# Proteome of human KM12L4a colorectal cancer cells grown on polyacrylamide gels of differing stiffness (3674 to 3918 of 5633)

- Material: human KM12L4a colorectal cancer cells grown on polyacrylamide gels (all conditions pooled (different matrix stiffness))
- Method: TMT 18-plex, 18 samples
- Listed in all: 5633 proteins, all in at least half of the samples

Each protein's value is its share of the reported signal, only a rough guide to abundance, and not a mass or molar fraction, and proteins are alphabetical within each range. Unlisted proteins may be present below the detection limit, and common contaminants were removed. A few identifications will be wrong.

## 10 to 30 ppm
- ABL1 – Tyrosine-protein kinase ABL1 [P00519]
- ACAD11 – Acyl-CoA dehydrogenase family member 11 [Q709F0]
- ACSF2 – Medium-chain acyl-CoA ligase ACSF2, mitochondrial [Q96CM8]
- ACSS1 – Acetyl-coenzyme A synthetase 2-like, mitochondrial [Q9NUB1]
- ACVR1 – Activin receptor type-1 [Q04771]
- ADPRS – ADP-ribosylhydrolase ARH3 [Q9NX46]
- AK4 – Adenylate kinase 4, mitochondrial [P27144]
- AKAP17A – A-kinase anchor protein 17A [Q02040]
- ALG11 – GDP-Man:Man(3)GlcNAc(2)-PP-Dol alpha-1,2-mannosyltransferase [Q2TAA5]
- ALG9 – Alpha-1,2-mannosyltransferase ALG9 [Q9H6U8]
- ALKBH2 – DNA oxidative demethylase ALKBH2 [Q6NS38]
- ANAPC5 – Anaphase-promoting complex subunit 5 [Q9UJX4]
- ANKRD27 – Ankyrin repeat domain-containing protein 27 [Q96NW4]
- ANKRD28 – Serine/threonine-protein phosphatase 6 regulatory ankyrin repeat subunit A [O15084]
- ANKZF1 – tRNA endonuclease ANKZF1 [Q9H8Y5]
- AP4E1 – AP-4 complex subunit epsilon-1 [Q9UPM8]
- ARAP2 – Arf-GAP with Rho-GAP domain, ANK repeat and PH domain-containing protein 2 [Q8WZ64]
- ARIH2 – E3 ubiquitin-protein ligase ARIH2 [O95376]
- ARPP19 – cAMP-regulated phosphoprotein 19 [P56211]
- ATAD1 – Outer mitochondrial transmembrane helix translocase [Q8NBU5]
- ATF7IP – Activating transcription factor 7-interacting protein 1 [Q6VMQ6]
- BAG1 – BAG family molecular chaperone regulator 1 [Q99933]
- BAG3 – BAG family molecular chaperone regulator 3 [O95817]
- BAP1 – Ubiquitin carboxyl-terminal hydrolase BAP1 [Q92560]
- BCS1L – Mitochondrial chaperone BCS1 [Q9Y276]
- BRD3 – Bromodomain-containing protein 3 [Q15059]
- BRMS1 – Breast cancer metastasis-suppressor 1 [Q9HCU9]
- C2orf49 – Ashwin [Q9BVC5]
- CAPN5 – Calpain-5 [O15484]
- CBR4 – 3-oxoacyl-[acyl-carrier-protein] reductase [Q8N4T8]
- CDCA5 – Sororin [Q96FF9]
- CDCA8 – Borealin [Q53HL2]
- CDK17 – Cyclin-dependent kinase 17 [Q00537]
- CEP250 – Centrosome-associated protein CEP250 [Q9BV73]
- CHUK – Inhibitor of nuclear factor kappa-B kinase subunit alpha [O15111]
- CKS1B – Cyclin-dependent kinases regulatory subunit 1 [P61024]
- CLK3 – Dual specificity protein kinase CLK3 [P49761]
- CLSPN – Claspin [Q9HAW4]
- CMTM4 – CKLF-like MARVEL transmembrane domain-containing protein 4 [Q8IZR5]
- CNOT10 – CCR4-NOT transcription complex subunit 10 [Q9H9A5]
- CNPY2 – Protein canopy homolog 2 [Q9Y2B0]
- COA3 – Cytochrome c oxidase assembly factor 3 homolog, mitochondrial [Q9Y2R0]
- CRACR2A – EF-hand calcium-binding domain-containing protein 4B [Q9BSW2]
- CSPP1 – Centrosome and spindle pole-associated protein 1 [Q1MSJ5]
- CSRP1 – Cysteine and glycine-rich protein 1 [P21291]
- CTDP1 – RNA polymerase II subunit A C-terminal domain phosphatase [Q9Y5B0]
- DAAM1 – Disheveled-associated activator of morphogenesis 1 [Q9Y4D1]
- DAD1 – Dolichyl-diphosphooligosaccharide--protein glycosyltransferase subunit DAD1 [P61803]
- DCP1B – mRNA-decapping enzyme 1B [Q8IZD4]
- DCTN2 – Dynactin subunit 2 [Q13561]
- DDB2 – DNA damage-binding protein 2 [Q92466]
- DDRGK1 – DDRGK domain-containing protein 1 [Q96HY6]
- DDX10 – Probable ATP-dependent RNA helicase DDX10 [Q13206]
- DEPTOR – DEP domain-containing mTOR-interacting protein [Q8TB45]
- DIS3L2 – DIS3-like exonuclease 2 [Q8IYB7]
- DNAJB14 – DnaJ homolog subfamily B member 14 [Q8TBM8]
- DPCD – Protein DPCD [Q9BVM2]
- DRAP1 – Dr1-associated corepressor [Q14919]
- DROSHA – Ribonuclease 3 [Q9NRR4]
- DUSP12 – Dual specificity protein phosphatase 12 [Q9UNI6]
- EEIG2 – EEIG family member 2 [Q5T8I3]
- ELF1 – ETS-related transcription factor Elf-1 [P32519]
- ELF3 – ETS-related transcription factor Elf-3 [P78545]
- ELP4 – Elongator complex protein 4 [Q96EB1]
- EP300 – Histone acetyltransferase p300 [Q09472]
- EPHA2 – Ephrin type-A receptor 2 [P29317]
- EPHX2 – Bifunctional epoxide hydrolase 2 [P34913]
- EPN1/EPN3 – Epsin-1 [Q9Y6I3]
- ESRP2 – Epithelial splicing regulatory protein 2 [Q9H6T0]
- EXOSC4 – Exosome complex component RRP41 [Q9NPD3]
- FADD – FAS-associated death domain protein [Q13158]
- FAHD2A/FAHD2B – Oxaloacetate tautomerase FAHD2A, mitochondrial [Q96GK7]
- FAM171A1 – Protein FAM171A1 [Q5VUB5]
- FASTKD2 – FAST kinase domain-containing protein 2, mitochondrial [Q9NYY8]
- FCSK – L-fucose kinase [Q8N0W3]
- FOXRED1 – FAD-dependent oxidoreductase domain-containing protein 1 [Q96CU9]
- FUT8 – Alpha-(1,6)-fucosyltransferase [Q9BYC5]
- GATA6 – Transcription factor GATA-6 [Q92908]
- GCHFR – GTP cyclohydrolase 1 feedback regulatory protein [P30047]
- GIT1 – ARF GTPase-activating protein GIT1 [Q9Y2X7]
- GPATCH1 – G patch domain-containing protein 1 [Q9BRR8]
- GPX2 – Glutathione peroxidase 2 [P18283]
- GSTK1 – Glutathione S-transferase kappa 1 [Q9Y2Q3]
- HDAC3 – Histone deacetylase 3 [O15379]
- HNMT – Histamine N-methyltransferase [P50135]
- HSPG2 – Basement membrane-specific heparan sulfate proteoglycan core protein [P98160]
- IGBP1 – Immunoglobulin-binding protein 1 [P78318]
- IL6ST – Interleukin-6 receptor subunit beta [P40189]
- INTS6 – Integrator complex subunit 6 [Q9UL03]
- ITCH – E3 ubiquitin-protein ligase Itchy homolog [Q96J02]
- JMY – Junction-mediating and -regulatory protein [Q8N9B5]
- KYAT1 – Kynurenine--oxoglutarate transaminase 1 [Q16773]
- LAMTOR3 – Ragulator complex protein LAMTOR3 [Q9UHA4]
- LATS1 – Serine/threonine-protein kinase LATS1 [O95835]
- LRRC42 – Leucine-rich repeat-containing protein 42 [Q9Y546]
- MAP3K7 – Mitogen-activated protein kinase kinase kinase 7 [O43318]
- MAP4K3 – Mitogen-activated protein kinase kinase kinase kinase 3 [Q8IVH8]
- MAP4K4 – Mitogen-activated protein kinase kinase kinase kinase 4 [O95819]
- MAPKAPK3 – MAP kinase-activated protein kinase 3 [Q16644]
- MARVELD3 – MARVEL domain-containing protein 3 [Q96A59]
- MAVS – Mitochondrial antiviral-signaling protein [Q7Z434]
- MAX – Protein max [P61244]
- MECP2 – Methyl-CpG-binding protein 2 [P51608]
- MECR – Enoyl-[acyl-carrier-protein] reductase, mitochondrial [Q9BV79]
- MELTF – Melanotransferrin [P08582]
- METTL16 – RNA N(6)-adenosine-methyltransferase METTL16 [Q86W50]
- METTL3 – N(6)-adenosine-methyltransferase catalytic subunit METTL3 [Q86U44]
- MGAT1 – Alpha-1,3-mannosyl-glycoprotein 2-beta-N-acetylglucosaminyltransferase [P26572]
- MICALL1 – MICAL-like protein 1 [Q8N3F8]
- MICOS13 – MICOS complex subunit MIC13 [Q5XKP0]
- MIS12 – Protein MIS12 homolog [Q9H081]
- MKLN1 – Muskelin [Q9UL63]
- MKRN2 – E3 ubiquitin-protein ligase makorin-2 [Q9H000]
- MLST8 – Target of rapamycin complex subunit LST8 [Q9BVC4]
- MMS19 – MMS19 nucleotide excision repair protein homolog [Q96T76]
- MMTAG2 – Multiple myeloma tumor-associated protein 2 [Q9BU76]
- MRPS6 – Small ribosomal subunit protein bS6m [P82932]
- MTCH1 – Mitochondrial carrier homolog 1 [Q9NZJ7]
- MTG2 – Mitochondrial ribosome-associated GTPase 2 [Q9H4K7]
- MYO9A – Unconventional myosin-IXa [B2RTY4]
- NAPG – Gamma-soluble NSF attachment protein [Q99747]
- NCDN – Neurochondrin [Q9UBB6]
- NDUFAF3 – NADH dehydrogenase [ubiquinone] 1 alpha subcomplex assembly factor 3 [Q9BU61]
- NDUFS5 – NADH dehydrogenase [ubiquinone] iron-sulfur protein 5 [O43920]
- NEPRO – Nucleolus and neural progenitor protein [Q6NW34]
- NMNAT1 – Nicotinamide/nicotinic acid mononucleotide adenylyltransferase 1 [Q9HAN9]
- NOL7 – U3 small nucleolar RNA-associated protein NOL7 [Q9UMY1]
- NOS1AP – Carboxyl-terminal PDZ ligand of neuronal nitric oxide synthase protein [O75052]
- NRP1 – Neuropilin-1 [O14786]
- NUTF2 – Nuclear transport factor 2 [P61970]
- NXN – Nucleoredoxin [Q6DKJ4]
- OAS1 – 2'-5'-oligoadenylate synthase 1 [P00973]
- OS9 – Protein OS-9 [Q13438]
- PARP2 – Poly [ADP-ribose] polymerase 2 [Q9UGN5]
- PCCB – Propionyl-CoA carboxylase beta chain, mitochondrial [P05166]
- PCDHGB4/PCDHGB5/PCDHGB1/… – Protocadherin gamma-B4 [Q9UN71]
- PCNT – Pericentrin [O95613]
- PDP2 – [Pyruvate dehydrogenase [acetyl-transferring]]-phosphatase 2, mitochondrial [Q9P2J9]
- PDXK – Pyridoxal kinase [O00764]
- PGRMC1 – Membrane-associated progesterone receptor component 1 [O00264]
- PHACTR4 – Phosphatase and actin regulator 4 [Q8IZ21]
- PIMREG – Protein PIMREG [Q9BSJ6]
- PLCD3 – 1-phosphatidylinositol 4,5-bisphosphate phosphodiesterase delta-3 [Q8N3E9]
- PLEKHA1 – Pleckstrin homology domain-containing family A member 1 [Q9HB21]
- PLPBP – Pyridoxal phosphate homeostasis protein [O94903]
- PNISR – Arginine/serine-rich protein PNISR [Q8TF01]
- POGLUT3 – Protein O-glucosyltransferase 3 [Q7Z4H8]
- POLA2 – DNA polymerase alpha subunit B [Q14181]
- POLD2 – DNA polymerase delta subunit 2 [P49005]
- POLR1C – DNA-directed RNA polymerases I and III subunit RPAC1 [O15160]
- PSMG2 – Proteasome assembly chaperone 2 [Q969U7]
- PTPN3 – Tyrosine-protein phosphatase non-receptor type 3 [P26045]
- QSOX2 – Sulfhydryl oxidase 2 [Q6ZRP7]
- RABEPK – Rab9 effector protein with kelch motifs [Q7Z6M1]
- RABGEF1 – Rab5 GDP/GTP exchange factor [Q9UJ41]
- RAP1GAP – Rap1 GTPase-activating protein 1 [P47736]
- RAP2B – Ras-related protein Rap-2b [P61225]
- RAPH1 – Ras-associated and pleckstrin homology domains-containing protein 1 [Q70E73]
- RBBP4 – Histone-binding protein RBBP4 [Q09028]
- RFX3/RFX2 – Transcription factor RFX3 [P48380]
- RFX5 – DNA-binding protein RFX5 [P48382]
- RHOT1 – Mitochondrial Rho GTPase 1 [Q8IXI2]
- RIOX1 – Ribosomal oxygenase 1 [Q9H6W3]
- RMC1 – Regulator of MON1-CCZ1 complex [Q96DM3]
- RNF113A – E3 ubiquitin-protein ligase RNF113A [O15541]
- RNF14 – E3 ubiquitin-protein ligase RNF14 [Q9UBS8]
- RPAP1 – RNA polymerase II-associated protein 1 [Q9BWH6]
- RPAP2 – Putative RNA polymerase II subunit B1 CTD phosphatase RPAP2 [Q8IXW5]
- RPF1 – Ribosome production factor 1 [Q9H9Y2]
- RPP30 – Ribonuclease P protein subunit p30 [P78346]
- S100A16 – Protein S100-A16 [Q96FQ6]
- SAMD4B – Protein Smaug homolog 2 [Q5PRF9]
- SCAMP2 – Secretory carrier-associated membrane protein 2 [O15127]
- SCFD2 – Sec1 family domain-containing protein 2 [Q8WU76]
- SCO1 – Protein SCO1 homolog, mitochondrial [O75880]
- SCYL3 – Protein-associating with the carboxyl-terminal domain of ezrin [Q8IZE3]
- SDF2 – Stromal cell-derived factor 2 [Q99470]
- SDF2L1 – Stromal cell-derived factor 2-like protein 1 [Q9HCN8]
- SDR39U1 – Epimerase family protein SDR39U1 [Q9NRG7]
- SERF2 – Small EDRK-rich factor 2 [P84101]
- SETX – Probable helicase senataxin [Q7Z333]
- SLAIN2 – SLAIN motif-containing protein 2 [Q9P270]
- SLC25A32 – Solute carrier family 25 member 32 [Q9H2D1]
- SLC30A1 – Proton-coupled zinc antiporter SLC30A1 [Q9Y6M5]
- SLC35E1 – Solute carrier family 35 member E1 [Q96K37]
- SLC7A1 – High affinity cationic amino acid transporter 1 [P30825]
- SMARCAD1 – SWI/SNF-related matrix-associated actin-dependent regulator of chromatin subfamily A containing DEAD/H box 1 [Q9H4L7]
- SMC6 – Structural maintenance of chromosomes protein 6 [Q96SB8]
- SMYD2 – N-lysine methyltransferase SMYD2 [Q9NRG4]
- SMYD3 – Histone-lysine N-methyltransferase SMYD3 [Q9H7B4]
- SNAP29 – Synaptosomal-associated protein 29 [O95721]
- SNX12 – Sorting nexin-12 [Q9UMY4]
- SNX17 – Sorting nexin-17 [Q15036]
- SNX27 – Sorting nexin-27 [Q96L92]
- SNX8 – Sorting nexin-8 [Q9Y5X2]
- SPIN1 – Spindlin-1 [Q9Y657]
- SQLE – Squalene monooxygenase [Q14534]
- STX17 – Syntaxin-17 [P56962]
- STX7 – Syntaxin-7 [O15400]
- SUDS3 – Sin3 histone deacetylase corepressor complex component SDS3 [Q9H7L9]
- SURF2 – Surfeit locus protein 2 [Q15527]
- TAF1/TAF1L – Transcription initiation factor TFIID subunit 1 [P21675]
- TBC1D13 – TBC1 domain family member 13 [Q9NVG8]
- TBCC – Tubulin-specific chaperone C [Q15814]
- TDP1 – Tyrosyl-DNA phosphodiesterase 1 [Q9NUW8]
- TGS1 – Trimethylguanosine synthase [Q96RS0]
- THAP11 – THAP domain-containing protein 11 [Q96EK4]
- TMEM161A – Transmembrane protein 161A [Q9NX61]
- TMEM59 – Transmembrane protein 59 [Q9BXS4]
- TMEM87B – Transmembrane protein 87B [Q96K49]
- TMT1B – Thiol S-methyltransferase TMT1B [Q6UX53]
- TOP3A – DNA topoisomerase 3-alpha [Q13472]
- TOPBP1 – DNA topoisomerase 2-binding protein 1 [Q92547]
- TPD52 – Tumor protein D52 [P55327]
- TRAPPC1 – Trafficking protein particle complex subunit 1 [Q9Y5R8]
- TRAPPC2L – Trafficking protein particle complex subunit 2-like protein [Q9UL33]
- TRIM21 – E3 ubiquitin-protein ligase TRIM21 [P19474]
- TRIM32 – E3 ubiquitin-protein ligase TRIM32 [Q13049]
- TRIM47 – E3 ubiquitin-protein ligase TRIM47 [Q96LD4]
- TSPAN15 – Tetraspanin-15 [O95858]
- TUT7 – Terminal uridylyltransferase 7 [Q5VYS8]
- TXNL4A – Thioredoxin-like protein 4A [P83876]
- TYW1/TYW1B – S-adenosyl-L-methionine-dependent tRNA 4-demethylwyosine synthase TYW1 [Q9NV66]
- UBE2E3/UBE2E2 – Ubiquitin-conjugating enzyme E2 E3 [Q969T4]
- UBE2V2/UBE2V1 – Ubiquitin-conjugating enzyme E2 variant 2 [Q15819]
- UBR1 – E3 ubiquitin-protein ligase UBR1 [Q8IWV7]
- UBR2 – E3 ubiquitin-protein ligase UBR2 [Q8IWV8]
- UBXN7 – UBX domain-containing protein 7 [O94888]
- UCK2 – Uridine-cytidine kinase 2 [Q9BZX2]
- URI1 – Unconventional prefoldin RPB5 interactor 1 [O94763]
- USP19 – Ubiquitin carboxyl-terminal hydrolase 19 [O94966]
- USP32 – Ubiquitin carboxyl-terminal hydrolase 32 [Q8NFA0]
- UTP23 – rRNA-processing protein UTP23 homolog [Q9BRU9]
- VAMP3/VAMP2 – Vesicle-associated membrane protein 3 [Q15836]
- WDR45B – WD repeat domain phosphoinositide-interacting protein 3 [Q5MNZ6]
- WDR70 – WD repeat-containing protein 70 [Q9NW82]
- XPC – DNA repair protein complementing XP-C cells [Q01831]
- XPO6 – Exportin-6 [Q96QU8]
- XRN1 – 5'-3' exoribonuclease 1 [Q8IZH2]
- YEATS4 – YEATS domain-containing protein 4 [O95619]
- ZBTB14 – Zinc finger and BTB domain-containing protein 14 [O43829]
- ZC3H8 – Zinc finger CCCH domain-containing protein 8 [Q8N5P1]
- ZFP62 – Zinc finger protein 62 homolog [Q8NB50]
- ZNF217/ZNF516/ZNF536 – Zinc finger protein 217 [O75362]
- ZNF451 – E3 SUMO-protein ligase ZNF451 [Q9Y4E5]